# mrpl-30 Mitochondrial Ribosomal Protein, Large in Caenorhabditis elegans

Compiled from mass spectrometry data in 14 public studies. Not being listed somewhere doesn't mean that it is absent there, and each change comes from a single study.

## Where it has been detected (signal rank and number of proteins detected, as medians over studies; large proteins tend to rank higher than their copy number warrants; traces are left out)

- young adult; no. 1800 of 4900 (1 study)
- whole organism; no. 2100 of 5100 (3 studies, 1500 to 3200)
- gonad; no. 1500 of 2500 (1 study)
- whole body; no. 2700 of 5100 (4 studies, 1100 to 3300)
- larva; no. 2300 of 3300 (1 study)
- whole animal; no. 3400 of 5000 (3 studies, 2000 to 3700)

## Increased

- L3 larvae (exiting dauer) vs dauer larvae, in whole daf-2(e1370) mutant Caenorhabditis elegans larvae: quantified only in L3 larva (n=3)

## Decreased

- day 6 vs day 0, wild type, in insoluble protein aggregates from Caenorhabditis elegans: 1.6× (n=3)

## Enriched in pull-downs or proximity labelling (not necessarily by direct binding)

- UV-crosslinked vs non-crosslinked oligo(dT) capture, wild type, in oligo(dT) pull-downs from young adult wild-type Caenorhabditis elegans worms: quantified only in WT crosslinked (n=2)
- UV-crosslinked vs non-crosslinked oligo(dT) capture, vhl-1(ok161) mutant, in oligo(dT) pull-downs from young adult vhl-1(ok161) mutant Caenorhabditis elegans worms: quantified only in vhl-1 crosslinked (n=2)